GP6 – Platelet glycoprotein VI, Homo sapiens

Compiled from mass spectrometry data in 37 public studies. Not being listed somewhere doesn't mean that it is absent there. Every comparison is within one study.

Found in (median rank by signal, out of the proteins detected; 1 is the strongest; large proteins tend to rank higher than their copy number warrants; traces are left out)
- platelets | #350 of 3100 (7 studies, 250 to 1100)
- blood platelets | #410 of 2600 (4 studies, 260 to 1300)
- urine | #260 of 990 (12 studies, middle half 220 to 300)
- thrombus | #680 of 1200 (1 study)
- peripheral blood mononuclear cells | #1900 of 6300 (3 studies, 990 to 3100)
- thoracic aorta | #4100 of 6800 (1 study)
- MEG-01 cells | #5000 of 7400 (1 study)

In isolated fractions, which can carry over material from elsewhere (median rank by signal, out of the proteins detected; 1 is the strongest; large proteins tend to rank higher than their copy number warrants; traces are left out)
- platelets, secretome | #340 of 1900 (1 study)
- urine, extracellular vesicles | #550 of 2800 (2 studies, 290 to 800)
- blood plasma, depleted of abundant proteins | #980 of 3500 (2 studies, 560 to 1400)

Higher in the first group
- activated platelet-rich plasma vs platelet-poor plasma — blood plasma fractions of elderly patients after depletion of abundant proteins — 42x (n=32)
- reconditioning with whole blood vs decellularized — tissue-engineered human veins — 4x (n=15)

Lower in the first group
- triple-negative breast tumor vs matched adjacent non-tumor tissue — surgically resected breast tissue from patients with triple-negative breast cancer — 4.4x (n=9)
- CKD stage 3 vs healthy controls — urine of adult people — 3.9x (n=6)
- CKD stage 5 vs healthy controls — urine of adult people — 28x (n=6)
- CKD stage 5 vs CKD stage 1 — urine of adult people — 13x (n=9)